Proteins co-purifying with Flag-tagged TET2 catalytic domain in human SW620 colon cancer cells

TET2 is a dioxygenase that oxidizes 5-methylcytosine and so drives active DNA demethylation. Human SW620 colorectal cancer cells, a line derived from a lymph-node metastasis, were given a lentivirus carrying a Flag-tagged TET2 catalytic domain or an empty vector. Anti-FLAG immunoprecipitates from whole-cell lysates were compared by label-free mass spectrometry. In SW620 cells the overexpressed TET2 stays mostly in the cytoplasm and has little effect on DNA methylation.

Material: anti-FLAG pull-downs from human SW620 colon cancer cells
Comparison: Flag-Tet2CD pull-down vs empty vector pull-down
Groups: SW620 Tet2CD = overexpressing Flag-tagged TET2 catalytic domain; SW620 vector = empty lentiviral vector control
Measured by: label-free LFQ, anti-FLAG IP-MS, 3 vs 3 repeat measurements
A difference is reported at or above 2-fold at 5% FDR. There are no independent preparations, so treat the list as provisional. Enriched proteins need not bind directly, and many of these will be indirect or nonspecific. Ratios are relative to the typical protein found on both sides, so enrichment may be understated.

Of 1869 proteins tested, 147 were enriched.

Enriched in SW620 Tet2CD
TET2 (Methylcytosine dioxygenase TET2); 43000-fold, 3/3 agree
OGT (UDP-N-acetylglucosamine--peptide N-acetylglucosaminyltransferase 110 kDa subunit); 1500-fold, 3/3 agree
PSPC1 (Paraspeckle component 1); 48-fold, 3/3 agree
S100A4 (Protein S100-A4); 15-fold, 3/3 agree
DCAF7 (DDB1- and CUL4-associated factor 7); 8.2-fold, 3/3 agree
HSPA1B/HSPA1A (Heat shock 70 kDa protein 1B); 5.5-fold, 3/3 agree
TUBB6 (Tubulin beta-6 chain); 4.5-fold, 3/3 agree
PPM1G (Protein phosphatase 1G); 4.5-fold, 3/3 agree
GAR1 (H/ACA ribonucleoprotein complex subunit 1); 4.2-fold, 3/3 agree
VBP1 (Prefoldin subunit 3); 4.1-fold, 3/3 agree
HSPA8 (Heat shock cognate 71 kDa protein); 4-fold, 3/3 agree
H1-2 (Histone H1.2); 3.1-fold, 3/3 agree
SINHCAF (SIN3-HDAC complex-associated factor); 3-fold, 3/3 agree
VIM (Vimentin); 3-fold, 3/3 agree
MYO1C (Unconventional myosin-Ic); 2.7-fold, 3/3 agree
EXOSC4 (Exosome complex component RRP41); 2.6-fold, 3/3 agree
RAI1 (Retinoic acid-induced protein 1); 2.6-fold, 3/3 agree
CCDC86 (Coiled-coil domain-containing protein 86); 2.6-fold, 3/3 agree
GPHN (Gephyrin); 2.5-fold, 3/3 agree
DNAJA1 (DnaJ homolog subfamily A member 1); 2.5-fold, 3/3 agree
HSPH1 (Heat shock protein 105 kDa); 2.5-fold, 3/3 agree
MYH14 (Myosin-14); 2.5-fold, 3/3 agree
NT5C2 (Cytosolic purine 5'-nucleotidase); 2.4-fold, 3/3 agree
RRP36 (Ribosomal RNA processing protein 36 homolog); 2.4-fold, 3/3 agree
MYO9B (Unconventional myosin-IXb); 2.4-fold, 3/3 agree
CLIP1 (CAP-Gly domain-containing linker protein 1); 2.4-fold, 3/3 agree
TUBB (Tubulin beta chain); 2.4-fold, 3/3 agree
AIP (peptidylprolyl isomerase); 2.4-fold, 3/3 agree
BLM (RecQ-like DNA helicase BLM); 2.3-fold, 3/3 agree
HSPA9 (Stress-70 protein, mitochondrial); 2.3-fold, 3/3 agree
TUBB4B (Tubulin beta-4B chain); 2.3-fold, 3/3 agree
TUBA1C (Tubulin alpha-1C chain); 2.3-fold, 3/3 agree
HNRNPF (Heterogeneous nuclear ribonucleoprotein F); 2.2-fold, 3/3 agree
TUBA1B (Tubulin alpha-1B chain); 2.2-fold, 3/3 agree
PFDN2 (Prefoldin subunit 2); 2.2-fold, 3/3 agree
NSA2 (Ribosome biogenesis protein NSA2 homolog); 2.2-fold, 3/3 agree
SDF4 (45 kDa calcium-binding protein); 2.2-fold, 3/3 agree
USP7 (Ubiquitin carboxyl-terminal hydrolase 7); 2.2-fold, 3/3 agree
MACROH2A2 (Core histone macro-H2A.2); 2.1-fold, 3/3 agree
TUBA4A (Tubulin alpha-4A chain); 2.1-fold, 3/3 agree
TPR (Nucleoprotein TPR); 2.1-fold, 3/3 agree
NONO (Non-POU domain-containing octamer-binding protein); 2.1-fold, 3/3 agree
UHRF1 (E3 ubiquitin-protein ligase UHRF1); 2.1-fold, 3/3 agree
CDCA2 (Cell division cycle-associated protein 2); 2-fold, 3/3 agree
ARFGAP3 (ADP-ribosylation factor GTPase-activating protein 3); 2-fold, 3/3 agree
FTSJ3 (pre-rRNA 2'-O-ribose RNA methyltransferase FTSJ3); 2-fold, 3/3 agree

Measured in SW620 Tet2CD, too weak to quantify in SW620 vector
SAP25 (Sin3A associated protein 25); 3/3 replicates
SIN3A (Paired amphipathic helix protein Sin3a); 3/3 replicates
PROSER1 (Proline and serine-rich protein 1); 3/3 replicates
PDLIM5 (PDZ and LIM domain protein 5); 3/3 replicates
RNF123 (E3 ubiquitin-protein ligase RNF123); 3/3 replicates
NDUFAB1 (Acyl carrier protein, mitochondrial); 3/3 replicates
UBAC1 (Ubiquitin-associated domain-containing protein 1); 3/3 replicates
SAP30 (Histone deacetylase complex subunit SAP30); 3/3 replicates
SUDS3 (Sin3 histone deacetylase corepressor complex component SDS3); 3/3 replicates
IDE (Insulin-degrading enzyme); 3/3 replicates
SAP130 (Histone deacetylase complex subunit SAP130); 3/3 replicates
BRMS1 (Breast cancer metastasis-suppressor 1); 3/3 replicates
PFDN6 (Prefoldin subunit 6); 3/3 replicates
ESCO2 (N-acetyltransferase ESCO2); 3/3 replicates
PFDN1 (Prefoldin subunit 1); 3/3 replicates
ZDBF2 (DBF4-type zinc finger-containing protein 2); 3/3 replicates
NOL7 (U3 small nucleolar RNA-associated protein NOL7); 3/3 replicates
CKAP2L (Cytoskeleton-associated protein 2-like); 3/3 replicates
SGO2 (Shugoshin 2); 3/3 replicates
ELOC (Elongin-C); 3/3 replicates
CCDC43 (Coiled-coil domain-containing protein 43); 3/3 replicates
SBSPON (Somatomedin-B and thrombospondin type-1 domain-containing protein); 3/3 replicates
GAS6 (Growth arrest-specific protein 6); 3/3 replicates
HSPA2 (Heat shock-related 70 kDa protein 2); 3/3 replicates
IQSEC1 (IQ motif and SEC7 domain-containing protein 1); 3/3 replicates
NOL10 (Nucleolar protein 10); 3/3 replicates
PHF1 (PHD finger protein 1); 3/3 replicates
OSBPL3 (Oxysterol-binding protein-related protein 3); 3/3 replicates
ARID4B (AT-rich interactive domain-containing protein 4B); 3/3 replicates
RPAP1 (RNA polymerase II-associated protein 1); 3/3 replicates
BAG4 (BAG family molecular chaperone regulator 4); 3/3 replicates
EPHA8 (Ephrin type-A receptor 8); 3/3 replicates
MACROH2A1 (Core histone macro-H2A.1); 3/3 replicates
SHROOM3 (Protein Shroom3); 3/3 replicates
ARHGAP32 (Rho GTPase-activating protein 32); 3/3 replicates
STRN (Striatin); 3/3 replicates
RAE1 (mRNA export factor RAE1); 3/3 replicates
CAPZA1 (F-actin-capping protein subunit alpha-1); 3/3 replicates
FLYWCH2 (FLYWCH family member 2); 3/3 replicates
NSMCE2 (E3 SUMO-protein ligase NSE2); 3/3 replicates
DYNC1LI1 (Cytoplasmic dynein 1 light intermediate chain 1); 3/3 replicates
PYCR3 (Pyrroline-5-carboxylate reductase 3); 3/3 replicates
BAZ1B (Tyrosine-protein kinase BAZ1B); 3/3 replicates
GAPVD1 (GTPase-activating protein and VPS9 domain-containing protein 1); 3/3 replicates
EXOSC2 (Exosome complex component RRP4); 3/3 replicates
MYO6 (Unconventional myosin-VI); 3/3 replicates
TAF6L (TAF6-like RNA polymerase II p300/CBP-associated factor-associated factor 65 kDa subunit 6L); 3/3 replicates
WAPL (Wings apart-like protein homolog); 3/3 replicates
TROAP (Tastin); 3/3 replicates
PEG10 (Retrotransposon-derived protein PEG10); 3/3 replicates
PROX1 (Prospero homeobox protein 1); 3/3 replicates
ARIH1 (E3 ubiquitin-protein ligase ARIH1); 3/3 replicates
MLH1 (DNA mismatch repair protein Mlh1); 3/3 replicates
NPAT (Protein NPAT); 3/3 replicates
KDM2B (Lysine-specific demethylase 2B); 3/3 replicates
GOPC (Golgi-associated PDZ and coiled-coil motif-containing protein); 3/3 replicates
FBLIM1 (Filamin-binding LIM protein 1); 3/3 replicates
ARHGAP23 (Rho GTPase-activating protein 23); 3/3 replicates
CSNK1D (Casein kinase I isoform delta); 3/3 replicates
PSME1 (Proteasome activator complex subunit 1); 3/3 replicates
OGFR (Opioid growth factor receptor); 3/3 replicates
MLLT6 (Protein AF-17); 3/3 replicates
GTPBP1 (GTP-binding protein 1); 3/3 replicates
BCORL1 (BCL-6 corepressor-like protein 1); 3/3 replicates
MUS81 (Structure-specific endonuclease subunit MUS81); 3/3 replicates
PAIP1 (Polyadenylate-binding protein-interacting protein 1); 3/3 replicates
PDF (Peptide deformylase, mitochondrial); 3/3 replicates
INTS12 (Integrator complex subunit 12); 3/3 replicates
ARIH2 (E3 ubiquitin-protein ligase ARIH2); 3/3 replicates
MAP4K4 (Mitogen-activated protein kinase kinase kinase kinase 4); 3/3 replicates
PFN2 (Profilin-2); 3/3 replicates
RNASEH1 (Ribonuclease H1); 3/3 replicates
POLA2 (DNA polymerase alpha subunit B); 3/3 replicates
AKAP13 (A-kinase anchor protein 13); 3/3 replicates
DBN1 (Drebrin); 3/3 replicates
SMARCC1 (SWI/SNF complex subunit SMARCC1); 3/3 replicates
PFDN5 (Prefoldin subunit 5); 3/3 replicates
DCAF11 (DDB1- and CUL4-associated factor 11); 3/3 replicates
KIAA1671 (Uncharacterized protein KIAA1671); 3/3 replicates
TELO2 (Telomere length regulation protein TEL2 homolog); 3/3 replicates
PDRG1 (p53 and DNA damage-regulated protein 1); 3/3 replicates
SSU72 (RNA polymerase II subunit A C-terminal domain phosphatase SSU72); 3/3 replicates
UBE2R2 (Ubiquitin-conjugating enzyme E2 R2); 3/3 replicates
KMT2D (Histone-lysine N-methyltransferase 2D); 3/3 replicates
KDM1A (Lysine-specific histone demethylase 1A); 3/3 replicates
BCOR (BCL-6 corepressor); 3/3 replicates
MNAT1 (CDK-activating kinase assembly factor MAT1); 3/3 replicates
SBNO2/SBNO1 (Protein strawberry notch homolog 2); 3/3 replicates
NUP188 (Nucleoporin NUP188); 3/3 replicates
NUP50 (Nuclear pore complex protein Nup50); 3/3 replicates
RAF1/ESRP1 (RAF proto-oncogene serine/threonine-protein kinase); 3/3 replicates
ARID1A (AT-rich interactive domain-containing protein 1A); 3/3 replicates
ENAH (Protein enabled homolog); 3/3 replicates
ZNF609 (Zinc finger protein 609); 3/3 replicates
ABRAXAS1 (BRCA1-A complex subunit Abraxas 1); 3/3 replicates
TRMT1L (tRNA (guanine(27)-N(2))-dimethyltransferase); 3/3 replicates
PEX5 (Peroxisomal targeting signal 1 receptor); 3/3 replicates
ZFP37 (Zinc finger protein 37 homolog); 3/3 replicates
ABCC1 (Multidrug resistance-associated protein 1); 3/3 replicates
ANKRD52 (Serine/threonine-protein phosphatase 6 regulatory ankyrin repeat subunit C); 3/3 replicates
HK2 (Hexokinase-2); 3/3 replicates

The bait itself, OGT and PSPC1 dominate the enriched proteins. The SIN3A–HDAC corepressor components SIN3A, SAP25, SAP30, SAP130, SUDS3 and BRMS1 appear only with the bait, and SINHCAF is enriched about 3-fold, matching known TET-associated complexes. Heat-shock chaperones and tubulins are common co-purifiers of overexpressed tagged proteins, and the replicates are repeated injections of one pull-down per condition.